== Pcbp4 (Poly(rC) binding protein 4), Rattus norvegicus ==

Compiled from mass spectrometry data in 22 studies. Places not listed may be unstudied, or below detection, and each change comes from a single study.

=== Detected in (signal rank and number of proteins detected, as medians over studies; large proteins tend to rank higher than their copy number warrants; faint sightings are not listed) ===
- thymus; rank 440 of 3800 (1 study)
- left atrium; rank 1600 of 5600 (1 study)
- oligodendrocyte precursor cells; rank 1200 of 3400 (1 study)
- heart primordium; rank 1800 of 7200 (1 study)
- cultured neuronal cells; rank 1700 of 6300 (1 study)
- medial amygdala; rank 1500 of 4500 (1 study)
- INS-1 cells; rank 1600 of 5000 (1 study)
- PC12 cells; rank 1400 of 3700 (2 studies, 590 to 2300)
- right ventricle; rank 1800 of 5300 (1 study)
- cortical neurons; rank 1700 of 4700 (1 study)
- left ventricle; rank 1900 of 5400 (1 study)
- primitive heart tube; rank 2400 of 7100 (1 study)
- right atrium; rank 2200 of 5700 (1 study)
- trigeminal ganglion; rank 2100 of 4800 (1 study)
- hippocampus; rank 2400 of 4600 (4 studies, 1200 to 4000)
- frontal cortex; rank 3100 of 6700 (1 study)
- brain; rank 2200 of 3300 (1 study)
- medial prefrontal cortex; rank 2700 of 4500 (1 study)
- nucleus accumbens; rank 3100 of 4600 (1 study)
- cardiomyocytes; rank 3400 of 5500 (1 study)
- bone marrow mesenchymal stromal cells; rank 4800 of 7300 (1 study)
- INS-1E cells; rank 5700 of 10000 (1 study)

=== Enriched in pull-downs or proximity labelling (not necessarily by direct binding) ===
- UV crosslinked vs non-crosslinked, phenylephrine-treated cells, in RNA-interactome-capture pull-downs from cultured neonatal rat cardiomyocytes: 3.1× (n=2)

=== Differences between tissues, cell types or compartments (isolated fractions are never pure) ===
- synaptic vesicle fraction vs synaptosome fraction, in Rattus norvegicus brain: 5.3× lower (n=3)
- cytoplasm vs total lysate, in Rattus norvegicus INS-1E cells: 1.8× lower (n=3)
- membrane fraction vs total lysate, in Rattus norvegicus INS-1E cells: 2.2× lower (n=3)